== SusD homolog (BT_3238), Bacteroides thetaiotaomicron ==

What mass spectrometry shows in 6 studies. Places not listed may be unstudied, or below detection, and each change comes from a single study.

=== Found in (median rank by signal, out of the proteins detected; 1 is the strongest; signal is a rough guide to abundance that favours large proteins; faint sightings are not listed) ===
cultured cells — #890 of 2000 (3 studies, 310 to 1400)

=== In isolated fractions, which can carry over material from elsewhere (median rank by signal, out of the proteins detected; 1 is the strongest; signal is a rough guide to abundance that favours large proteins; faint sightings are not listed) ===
cultured cells, outer membrane vesicles — #59 of 760 (1 study)
cultured cells, membranes — #320 of 3200 (1 study)

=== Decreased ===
bamH deletion vs wild type, in total membrane fraction of Bacteroides thetaiotaomicron VPI-5482 cultured anaerobically in rich medium: 1.9× (n=3)
glucose-6-phosphate dehydrogenase (BT1221) deletion vs wild type, in outer membrane vesicles from cultures of Bacteroides thetaiotaomicron VPI-5482: 3× (n=5)
BT1221 (G6PDH) deletion vs wild type, in whole cells of Bacteroides thetaiotaomicron VPI-5482: 14× (n=6)
rokA (glucokinase) deletion vs wild type, in whole cells of Bacteroides thetaiotaomicron VPI-5482: 1.7× (n=5)
ppGpp0 in rokA deletion vs rokA deletion alone, in whole cells of Bacteroides thetaiotaomicron VPI-5482: 1.9× (n=5)
rokA deletion in ppGpp0 background vs ppGpp0 alone, in whole cells of Bacteroides thetaiotaomicron VPI-5482: 2.3× (n=6)

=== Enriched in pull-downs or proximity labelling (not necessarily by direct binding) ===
B12-ABP probe vs unlabeled vitamin B12, both clicked with biotin-azide, in streptavidin enrichment from Bacteroides thetaiotaomicron cells grown in minimal medium: 2.1× (n=4)